Proteins co-immunoprecipitating with RNA polymerase II (RPII215) versus control IgG in UV-irradiated Drosophila S2 cells

RNA polymerase II was pulled down from Drosophila S2 cells after UV irradiation, using an antibody against its largest subunit (RPII215). Co-purifying proteins were compared with those from a control IgG pull-down. UV creates DNA lesions that stall transcribing polymerase. In mammals, the stalled polymerase recruits CSB to start transcription-coupled repair. Flies have no CSB homolog, yet the study found that they carry out this repair, contrary to an earlier report, so it looked for candidate coupling factors among the polymerase's partners.

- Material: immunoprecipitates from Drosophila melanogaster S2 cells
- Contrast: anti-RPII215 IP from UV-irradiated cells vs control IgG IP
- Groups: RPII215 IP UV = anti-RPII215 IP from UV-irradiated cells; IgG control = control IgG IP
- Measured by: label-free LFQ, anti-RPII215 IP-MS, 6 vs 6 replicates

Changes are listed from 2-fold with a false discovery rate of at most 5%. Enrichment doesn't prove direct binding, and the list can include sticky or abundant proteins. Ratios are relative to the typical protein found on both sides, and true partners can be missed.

Of 431 proteins tested, 24 were enriched.

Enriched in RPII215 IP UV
gene_name,protein_name,fold_change,consistent_replicates
pps,"Protein partner of snf, isoform A",56x,4/4
Polr2I,DNA-directed RNA polymerase II subunit RPB9,54x,2/2
Polr2B,DNA-directed RNA polymerase II subunit RPB2,14x,6/6
Polr2C,DNA-directed RNA polymerase II subunit RPB3,13x,6/6
Polr2A,DNA-directed RNA polymerase II subunit RPB1,12x,6/6
Polr2E,"DNA-directed RNA polymerases I, II, and III subunit RPABC1",12x,6/6
Rpb8,"DNA-directed RNA polymerases I, II, and III subunit RPABC3",9.6x,6/6
Dmel\CG10600,"Uncharacterized protein, isoform A",8.2x,2/2
dom,Helicase domino,8x,4/4
snama,"Something that sticks like glue, isoform A",7.2x,2/2
Hcf,Host cell factor,5.1x,6/6
Brr2,U5 small nuclear ribonucleoprotein 200 kDa helicase,4.4x,6/6
Dmel\CG18259,FI13061p,4.3x,2/2
muc,"Midline uncoordinated, isoform A",3.9x,4/4
Spt6,Transcription elongation factor SPT6,3.8x,6/6
Dmel\CG8929,"Uncharacterized protein, isoform C",3.2x,2/2
pont,RuvB-like helicase 1,2.9x,4/4
Spt5,Transcription elongation factor SPT5,2.6x,6/6
Bap55,Brahma associated protein 55kD,2.3x,6/6
Clamp,Transcription factor Clamp,2.3x,4/4
Su(var)3-7,Protein suppressor of variegation 3-7,2.3x,4/4
tho2,THO complex subunit 2,2.2x,6/6

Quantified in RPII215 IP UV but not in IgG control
gene,protein_name,replicates_detected
mxc,"Multi sex combs, isoform A",6/6
CG12258,LD33178p,6/6

Six polymerase subunits are enriched: RPB1, RPB2, RPB3, RPB9 and the shared subunits RPABC1 and RPABC3. Other enriched proteins include the elongation factors SPT5 and SPT6, the Domino helicase, the SWI/SNF component Bap55, RuvB-like helicase 1 and the THO complex subunit THO2. Because the control is IgG rather than unirradiated cells, this list shows what co-purifies with the polymerase after UV, not which partners depend on the damage. The six runs per group are three biological replicates each measured twice, not six independent samples.